== ald1 Alanine dehydrogenase 1, Staphylococcus aureus ==

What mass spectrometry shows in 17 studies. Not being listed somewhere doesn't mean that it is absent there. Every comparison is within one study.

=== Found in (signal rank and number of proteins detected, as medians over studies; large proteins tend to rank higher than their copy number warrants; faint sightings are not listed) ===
  cultured cells; no. 170 of 1400 (14 studies, middle half 110 to 300)

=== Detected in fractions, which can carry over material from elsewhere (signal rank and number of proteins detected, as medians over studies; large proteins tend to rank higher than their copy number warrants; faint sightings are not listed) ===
  cultured cells, culture medium; no. 110 of 800 (1 study)
  cultured cells, insoluble fraction; no. 140 of 600 (1 study)
  cultured cells, cell surface; no. 200 of 750 (1 study)

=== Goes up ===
  ciprofloxacin-resistant Staphylococcus aureus (strain NCTC 8325 background) | A549 cell infection environment vs TSB medium | 6.5-fold (n=3)
  ciprofloxacin-sensitive Staphylococcus aureus (strain NCTC 8325 background) | A549 cell infection environment vs TSB medium | 12-fold (n=3)
  Staphylococcus aureus USA300 JE2 strains grown in Mueller-Hinton broth | monensin-resistant mutant 2 vs susceptible parent strain | 1.4-fold (n=2)
  Staphylococcus aureus USA300 JE2 strains grown in Mueller-Hinton broth | monensin-resistant mutant 3 vs susceptible parent strain | 2.3-fold (n=2)
  Staphylococcus aureus USA300 JE2 strains grown in Mueller-Hinton broth | monensin-resistant mutant 4 vs susceptible parent strain | 6.1-fold (n=2)
  Staphylococcus aureus NCTC 8325 cultures in exponential growth phase | 0.39 µM I16 vs DMSO, exponential phase | 1.5-fold (n=3)
  cells of Staphylococcus aureus USA300 LAC grown in TSB | 6 h vs 3 h of growth | 4.5-fold (n=4)
  cells of Staphylococcus aureus USA300 LAC grown in TSB | 16 h vs 3 h of growth | 5.7-fold (n=4)
  secreted proteins from Staphylococcus aureus USA300 LAC cultures grown in TSB | 6 h vs 3 h of growth | 1.9-fold (n=4)
  Staphylococcus aureus JE2 (MRSA) cultures grown on agar | growth in milk vs growth on bovine serum | 38-fold (n=5)

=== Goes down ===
  Staphylococcus aureus NCTC 8325 cells grown in B medium | sorafenib-resistant isolate (3rd) vs wild type | 1.6-fold (n=4)
  secreted proteins (TCA-precipitated culture supernatant) of Staphylococcus aureus USA300 LAC grown in TSB for 5 h | xdrA mutant vs wild type, mid-exponential phase (5 h) | quantified only in WT 5 h (n=3)
  secreted proteins (TCA-precipitated culture supernatant) of Staphylococcus aureus USA300 LAC grown in TSB for 15 h | xdrA mutant vs wild type, stationary phase (15 h) | 2.4-fold (n=3)
  ciprofloxacin-resistant Staphylococcus aureus (strain NCTC 8325 background) vs ciprofloxacin-sensitive Staphylococcus aureus (strain NCTC 8325 background) | ciprofloxacin-resistant vs ciprofloxacin-sensitive strain, both in TSB medium | 9.4-fold (n=3)
  Staphylococcus aureus NCTC 8325 cultures in stationary growth phase | 3.13 µM I16 vs DMSO, stationary phase | 2-fold (n=3)
  Staphylococcus aureus USA300 Lac (JE2) cells | 6 µM L15 (5 h) vs DMSO | 1.7-fold (n=4)
  Staphylococcus aureus USA300 JE2 cultures in BHI broth | cefazolin (16 µg/mL) vs untreated | 9.3-fold (n=3)
  Staphylococcus aureus JE2 (MRSA) cultures grown on agar | growth on bovine serum vs growth on BHI | 890-fold (n=5)
  Staphylococcus aureus JE2 (MRSA) cultures grown on agar | growth in milk vs growth on BHI | 22-fold (n=5)